**CXE8 (Probable carboxylesterase 8), Arabidopsis thaliana [O64640]**

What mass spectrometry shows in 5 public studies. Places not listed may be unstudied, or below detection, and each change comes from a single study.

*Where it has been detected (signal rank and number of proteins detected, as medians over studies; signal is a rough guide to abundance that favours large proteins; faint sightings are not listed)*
* seed; #1600 of 7800 (1 study)
* whole plant; #3600 of 10000 (1 study)
* seedling; #3800 of 5800 (2 studies, 3100 to 4500)

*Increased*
* imbibed (48 h) vs after-ripened seeds, monosomal fraction [seeds of Arabidopsis thaliana accession Cvi-0]: 2.2-fold (n=3)
* Cvi-0 vs Col-0, imbibed seeds, monosomal fraction [seeds of Arabidopsis thaliana accession Cvi-0 vs seeds of Arabidopsis thaliana accession Col-0]: 4.6-fold (n=3)